== ZC3H13 Zinc finger CCCH-type containing 13, Gallus gallus [E1BXC5] ==

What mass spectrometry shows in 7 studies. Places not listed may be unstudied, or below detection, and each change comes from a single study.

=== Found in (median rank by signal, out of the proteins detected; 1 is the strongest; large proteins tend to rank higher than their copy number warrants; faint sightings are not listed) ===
bursa of Fabricius (Gallus gallus with Reticuloendotheliosis virus); no. 1400 of 5600 (1 study)
chondrogenic micromass culture; no. 2000 of 5900 (1 study)
midbrain; no. 2200 of 5800 (1 study)
DT40 cells; no. 2500 of 5100 (2 studies, 2100 to 2800)

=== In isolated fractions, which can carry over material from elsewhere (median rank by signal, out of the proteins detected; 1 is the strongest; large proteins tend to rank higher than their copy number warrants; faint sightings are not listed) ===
DT40 cells, chromatin; no. 520 of 4200 (1 study)

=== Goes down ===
day 15 vs day 1 of chondrogenic culture — chondrogenic micromass cultures from chicken embryonic limb bud chondroprogenitor cells — 3.3x (n=3)
day 6 vs day 1 of chondrogenic culture — chondrogenic micromass cultures from chicken embryonic limb bud chondroprogenitor cells — 2.2x (n=3)

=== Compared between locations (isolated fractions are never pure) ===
migrasomes (collagen) vs cell body — Gallus gallus embryo cells — 3.8x lower (n=3)
migrasomes (trypsin) vs cell body — Gallus gallus embryo cells — 3.9x lower (n=2)

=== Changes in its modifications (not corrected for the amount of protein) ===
S198 phosphorylation (E1BXC5): 4 h incubation at 37.8 °C vs diapause — chicken embryos (blastoderm) — 1.4x higher (n=3)
S207+S209 phosphorylation (E1BXC5): 4 h incubation at 37.8 °C vs diapause — chicken embryos (blastoderm) — 1.4x higher (n=3)
S370 phosphorylation (E1BXC5): 4 h incubation at 37.8 °C vs diapause — chicken embryos (blastoderm) — 1.4x higher (n=3)
S64 phosphorylation (E1BXC5): diapause (cold storage at 16 °C for about a week) vs fresh — chicken embryos (blastoderm) — 1.5x lower (n=3)